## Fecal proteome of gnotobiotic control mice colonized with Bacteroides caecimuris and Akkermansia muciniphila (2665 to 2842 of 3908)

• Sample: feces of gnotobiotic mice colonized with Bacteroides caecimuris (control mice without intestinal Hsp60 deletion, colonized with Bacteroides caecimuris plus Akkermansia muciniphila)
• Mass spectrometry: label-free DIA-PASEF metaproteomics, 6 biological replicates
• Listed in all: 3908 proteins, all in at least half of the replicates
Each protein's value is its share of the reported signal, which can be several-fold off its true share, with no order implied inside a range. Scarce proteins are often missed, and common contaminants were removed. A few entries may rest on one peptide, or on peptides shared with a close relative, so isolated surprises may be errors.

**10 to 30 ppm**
A4V03_00015 (Oxidoreductase) from Bacteroides caecimuris; A4V03_00155 (Transcriptional regulator) from Bacteroides caecimuris; A4V03_00295 (Amidase) from Bacteroides caecimuris; A4V03_00400 (Uncharacterized protein) from Bacteroides caecimuris; A4V03_00485 (Beta-glucanase) from Bacteroides caecimuris; A4V03_00495 (Neuraminidase) from Bacteroides caecimuris; A4V03_00510 (Phosphatidylglycerol lysyltransferase C-terminal domain-containing protein) from Bacteroides caecimuris; A4V03_01075 (Rod shape-determining protein MreD) from Bacteroides caecimuris; A4V03_01230 (Organic solvent tolerance-like N-terminal domain-containing protein) from Bacteroides caecimuris; A4V03_01490 (Uncharacterized protein) from Bacteroides caecimuris; A4V03_02210 (Threonylcarbamoyl-AMP synthase) from Bacteroides caecimuris; A4V03_02235 (AAA family ATPase) from Bacteroides caecimuris; A4V03_02605 (PhoH-like protein) from Bacteroides caecimuris; A4V03_02905 (Transmembrane protein) from Bacteroides caecimuris; A4V03_03060 (RNA-directed DNA polymerase) from Bacteroides caecimuris; A4V03_03225 (DUF4831 domain-containing protein) from Bacteroides caecimuris; A4V03_03420 (pyridoxal kinase) from Bacteroides caecimuris; A4V03_03940 (Multidrug-efflux transporter) from Bacteroides caecimuris; A4V03_04025 (Chromosome segregation protein SMC) from Bacteroides caecimuris.
A4V03_04040 (site-specific DNA-methyltransferase (adenine-specific)) from Bacteroides caecimuris; A4V03_04075 (ATP-binding protein) from Bacteroides caecimuris; A4V03_04445 (DNA-binding protein) from Bacteroides caecimuris; A4V03_04650 (Cytosine-specific methyltransferase) from Bacteroides caecimuris; A4V03_04825 (Uncharacterized protein) from Bacteroides caecimuris; A4V03_06335 (Omega-amidase YafV) from Bacteroides caecimuris; A4V03_06375 (ABC transporter ATP-binding protein) from Bacteroides caecimuris; A4V03_06615 (Phage holin family protein) from Bacteroides caecimuris; A4V03_07085 (Cytochrome C oxidase assembly protein) from Bacteroides caecimuris; A4V03_07105 (UDP-N-acetylglucosamine 2-epimerase (Non-hydrolyzing)) from Bacteroides caecimuris; A4V03_07215 (Helicase) from Bacteroides caecimuris; A4V03_07270 (Transposase) from Bacteroides caecimuris; A4V03_08820 (DUF4296 domain-containing protein) from Bacteroides caecimuris; A4V03_09130 (PorT family protein) from Bacteroides caecimuris; A4V03_09235 (Chloramphenicol acetyltransferase) from Bacteroides caecimuris; A4V03_09770 (Mg2+/Co2+ transporter) from Bacteroides caecimuris; A4V03_09970 (CapA family protein) from Bacteroides caecimuris; A4V03_09995 (Chain-length determining protein) from Bacteroides caecimuris; A4V03_10025 (Multidrug-efflux transporter) from Bacteroides caecimuris.
A4V03_10870 (DedA family protein) from Bacteroides caecimuris; A4V03_10920 (Rpn family recombination-promoting nuclease/putative transposase) from Bacteroides caecimuris; A4V03_10960 (Radical SAM protein) from Bacteroides caecimuris; A4V03_11355 (RagB/SusD family nutrient uptake outer membrane protein) from Bacteroides caecimuris; A4V03_11875 (protein adenylyltransferase) from Bacteroides caecimuris; A4V03_12835 (DNA alkylation repair protein) from Bacteroides caecimuris; A4V03_12865 (Sulfatase) from Bacteroides caecimuris; A4V03_13305 (Probable ATP-binding protein YbiT) from Bacteroides caecimuris; A4V03_13860 (tRNA (N(6)-L-threonylcarbamoyladenosine(37)-C(2))-methylthiotransferase MtaB) from Bacteroides caecimuris; A4V03_14175 (RagB/SusD family nutrient uptake outer membrane protein) from Bacteroides caecimuris; A4V03_14575 (Glutamine amidotransferase) from Bacteroides caecimuris; A4V03_14995 (Fimbrillin family protein) from Bacteroides caecimuris; A4V03_15535 (ABC transporter permease) from Bacteroides caecimuris; A4V03_15715 (Fe-S metabolism protein SufE) from Bacteroides caecimuris; A4V03_15895 (Uncharacterized protein) from Bacteroides caecimuris; A4V03_16100 (Uncharacterized protein) from Bacteroides caecimuris; A4V03_16160 (Uncharacterized protein) from Bacteroides caecimuris; A4V03_16365 (DUF3467 domain-containing protein) from Bacteroides caecimuris; A4V03_16585 (DUF1016 family protein) from Bacteroides caecimuris.
A4V03_16760 (YfhO family protein) from Bacteroides caecimuris; A4V03_16975 (Endonuclease) from Bacteroides caecimuris; A4V03_17350 (DUF4468 domain-containing protein) from Bacteroides caecimuris; A4V03_17660 (Hemolysin activation protein) from Bacteroides caecimuris; A4V03_17770 (Peptidase S41) from Bacteroides caecimuris; A4V03_17805 (histidine kinase) from Bacteroides caecimuris; A4V03_17850 (DNA protecting protein DprA) from Bacteroides caecimuris; A4V03_17875 (NAD-dependent dehydratase) from Bacteroides caecimuris; A4V03_17945 (Glycosyl hydrolase family 31) from Bacteroides caecimuris; A4V03_17965 (SusC/RagA family TonB-linked outer membrane protein) from Bacteroides caecimuris; A4V03_18780 (DEAD-box ATP-dependent RNA helicase RhpA) from Bacteroides caecimuris; A4V03_18810 (Hydrolase) from Bacteroides caecimuris; A4V03_18870 (DUF2851 family protein) from Bacteroides caecimuris; A4V03_19155 (Helicase) from Bacteroides caecimuris; A4V03_19230 (Mannosyltransferase) from Bacteroides caecimuris; A4V03_19315 (Helicase) from Bacteroides caecimuris; A4V03_19375 (RNA polymerase subunit sigma-70) from Bacteroides caecimuris; A4V03_19645 (Glycerol acyltransferase) from Bacteroides caecimuris; A4V03_19770 (Glutaminase) from Bacteroides caecimuris.
A4V03_19885 (Peptide-N(4)-(N-acetyl-beta-glucosaminyl)asparagine amidase) from Bacteroides caecimuris; A4V03_20085 (RagB/SusD family nutrient uptake outer membrane protein) from Bacteroides caecimuris; A4V03_20125 (DUF3316 domain-containing protein) from Bacteroides caecimuris; A4V03_20215 (Restriction endonuclease subunit S) from Bacteroides caecimuris; Abcg5 (ATP-binding cassette sub-family G member 5) from Mus musculus; Adh1 (Alcohol dehydrogenase 1) from Mus musculus; Adk (Adenosine kinase) from Mus musculus; Agmat (Guanidino acid hydrolase, mitochondrial) from Mus musculus; Aldh9a1 (4-trimethylaminobutyraldehyde dehydrogenase) from Mus musculus; Amuc_0214 (Thiamine pyrophosphate protein TPP binding domain protein) from Akkermansia muciniphila; Amuc_0220 (Transporter, hydrophobe/amphiphile efflux-1 (HAE1) family) from Akkermansia muciniphila; Amuc_0267 (DUF177 domain-containing protein) from Akkermansia muciniphila; Amuc_0487 (FeS assembly ATPase SufC) from Akkermansia muciniphila; Amuc_0504 (DUF5069 domain-containing protein) from Akkermansia muciniphila; Amuc_0585 (threonine ammonia-lyase) from Akkermansia muciniphila; Amuc_0595 (Phospholipid/glycerol acyltransferase) from Akkermansia muciniphila; Amuc_0718 (phosphoglycolate phosphatase) from Akkermansia muciniphila; Amuc_0771 (Beta-galactosidase) from Akkermansia muciniphila; Amuc_0775 (Thioesterase superfamily protein) from Akkermansia muciniphila.
Amuc_0896 (uroporphyrinogen-III C-methyltransferase) from Akkermansia muciniphila; Amuc_0968 (Exopolysaccharide biosynthesis polyprenyl glycosylphosphotransferase) from Akkermansia muciniphila; Amuc_1025 (Disulfide bond chaperones of the HSP33 family-like protein) from Akkermansia muciniphila; Amuc_1103 (Glutamyl aminopeptidase) from Akkermansia muciniphila; Amuc_1129 (Uncharacterized protein) from Akkermansia muciniphila; Amuc_1333 (PEP-CTERM sorting domain-containing protein) from Akkermansia muciniphila; Amuc_1421 (non-specific serine/threonine protein kinase) from Akkermansia muciniphila; Amuc_1434 (DUF6268 domain-containing protein) from Akkermansia muciniphila; Amuc_1580 (nucleoside-diphosphate kinase) from Akkermansia muciniphila; Amuc_1624 (NfeD-like C-terminal domain-containing protein) from Akkermansia muciniphila; Amuc_1655 (Sulfatase) from Akkermansia muciniphila; Amuc_1726 (UDP-glucuronate decarboxylase) from Akkermansia muciniphila; Amuc_1741 (UTP--glucose-1-phosphate uridylyltransferase) from Akkermansia muciniphila; Amuc_1769 (Non-specific serine/threonine protein kinase) from Akkermansia muciniphila; Amuc_1804 (Flavodoxin-like domain-containing protein) from Akkermansia muciniphila; Amuc_1941 (Adenylosuccinate lyase) from Akkermansia muciniphila; Amuc_2037 (Iron-sulfur cluster carrier protein) from Akkermansia muciniphila; Ap3b2 (AP-3 complex subunit beta-2) from Mus musculus; Atp12a (Potassium-transporting ATPase alpha chain 2) from Mus musculus.
Atp6v1a (V-type proton ATPase catalytic subunit A) from Mus musculus; Atp8b1 (Phospholipid-transporting ATPase IC) from Mus musculus; atpF (ATP synthase subunit b) from Bacteroides caecimuris; bipA (Large ribosomal subunit assembly factor BipA) from Akkermansia muciniphila; Cblif (Cobalamin binding intrinsic factor) from Mus musculus; Cbr1 (Carbonyl reductase [NADPH] 1) from Mus musculus; Cdc27 (Cell division cycle protein 27 homolog) from Mus musculus; Cfap70 (Cilia- and flagella-associated protein 70) from Mus musculus; Chp1 (Calcineurin B homologous protein 1) from Mus musculus; Cib1 (Calcium and integrin-binding protein 1) from Mus musculus; Crp (C-reactive protein) from Mus musculus; ddl (D-alanine--D-alanine ligase) from Akkermansia muciniphila; Dhcr7 (7-dehydrocholesterol reductase) from Mus musculus; dnaX (DNA polymerase III subunit gamma/tau) from Akkermansia muciniphila; Ebp (3-beta-hydroxysteroid-Delta(8),Delta(7)-isomerase) from Mus musculus; Eif6 (Eukaryotic translation initiation factor 6) from Mus musculus; Epcam (Epithelial cell adhesion molecule) from Mus musculus; Erap1 (Endoplasmic reticulum aminopeptidase 1) from Mus musculus; Gar1 (H/ACA ribonucleoprotein complex subunit 1) from Mus musculus.
Gbp5 (Guanylate-binding protein 5) from Mus musculus; Ghitm (Growth hormone-inducible transmembrane protein) from Mus musculus; glaB (Alpha-1,3-galactosidase B) from Akkermansia muciniphila; Glod5 (Glyoxalase domain-containing protein 5) from Mus musculus; Grhpr (Glyoxylate reductase/hydroxypyruvate reductase) from Mus musculus; Heph (Hephaestin) from Mus musculus; hisC (Histidinol-phosphate aminotransferase) from Akkermansia muciniphila; Hr (Lysine-specific demethylase hairless) from Mus musculus; Hsp90aa1/Hsp90ab1 (Heat shock protein HSP 90-alpha) from Mus musculus; kdsB (3-deoxy-manno-octulosonate cytidylyltransferase) from Akkermansia muciniphila; lepA (Elongation factor 4) from Bacteroides caecimuris; Lipa (Lysosomal acid lipase/cholesteryl ester hydrolase) from Mus musculus; Litaf (Lipopolysaccharide-induced tumor necrosis factor-alpha factor homolog) from Mus musculus; Mapk1/Mapk3 (Mitogen-activated protein kinase 1) from Mus musculus; Mpz (Myelin protein P0) from Mus musculus; murE (UDP-N-acetylmuramoyl-L-alanyl-D-glutamate--2,6-diaminopimelate ligase) from Akkermansia muciniphila; mutS (DNA mismatch repair protein MutS) from Bacteroides caecimuris; Nhlrc3 (NHL repeat-containing protein 3) from Mus musculus; Npepps (Puromycin-sensitive aminopeptidase) from Mus musculus.
nqrB (Na(+)-translocating NADH-quinone reductase subunit B) from Bacteroides caecimuris; Nup85 (Nuclear pore complex protein Nup85) from Mus musculus; Pdzk1 (Na(+)/H(+) exchange regulatory cofactor NHE-RF3) from Mus musculus; polA (DNA polymerase I) from Bacteroides caecimuris; ppk (Polyphosphate kinase) from Akkermansia muciniphila; Prss42 (Serine protease 42) from Mus musculus; Psmb8 (Proteasome subunit beta type-8) from Mus musculus; Pter (N-acetyltaurine hydrolase) from Mus musculus; pyrD (Dihydroorotate dehydrogenase (quinone)) from Akkermansia muciniphila; Rala (Ras-related protein Ral-A) from Mus musculus; Rcvrn (Recoverin) from Mus musculus; Rfx4 (Transcription factor RFX4) from Mus musculus; rhaM (L-rhamnose mutarotase) from Bacteroides caecimuris; rnpA (Ribonuclease P protein component) from Bacteroides caecimuris; Rpl30 (Large ribosomal subunit protein eL30) from Mus musculus; Rpl7 (Large ribosomal subunit protein uL30) from Mus musculus; Rps28 (Small ribosomal subunit protein eS28) from Mus musculus; Scgb2b2 (Secretoglobin family 2B member 2) from Mus musculus; Sdhc (Succinate dehydrogenase cytochrome b560 subunit, mitochondrial) from Mus musculus.
Slc5a9 (Sodium/glucose cotransporter 4) from Mus musculus; Snap23 (Synaptosomal-associated protein 23) from Mus musculus; Ssr1 (Translocon-associated protein subunit alpha) from Mus musculus; Tm9sf2 (Transmembrane 9 superfamily member 2) from Mus musculus; Tmc5 (Transmembrane channel-like protein 5) from Mus musculus; trkA (Trk system potassium uptake protein TrkA) from Bacteroides caecimuris; trpC (Indole-3-glycerol phosphate synthase) from Bacteroides caecimuris.